**Drosophila melanogaster Heatr1 – HEAT repeat-containing protein 1 homolog [Q9VM75]**

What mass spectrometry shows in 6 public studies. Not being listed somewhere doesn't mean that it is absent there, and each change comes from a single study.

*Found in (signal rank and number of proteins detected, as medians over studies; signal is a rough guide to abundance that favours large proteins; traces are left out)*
- S2R+ cells; no. 1100 of 4200 (1 study)
- larva; no. 1800 of 5000 (1 study)
- prepupa; no. 2300 of 6900 (1 study)

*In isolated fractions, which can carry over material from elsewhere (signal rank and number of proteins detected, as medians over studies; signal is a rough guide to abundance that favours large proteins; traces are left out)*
- Kc167 cells, nucleus; no. 84 of 3600 (1 study)
- embryo, nuclear matrix; no. 100 of 1300 (1 study)
- embryo, nucleus; no. 770 of 3600 (1 study)

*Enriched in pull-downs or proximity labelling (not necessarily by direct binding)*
- oligo-dT polyA+ RNA pull-downs from Drosophila S2 cells | UV crosslinked vs non-crosslinked | 87× (n=3)
- oligo-dT polyA+ RNA pull-downs from Drosophila S2 cells | formaldehyde crosslinked vs non-crosslinked | 6.4× (n=3)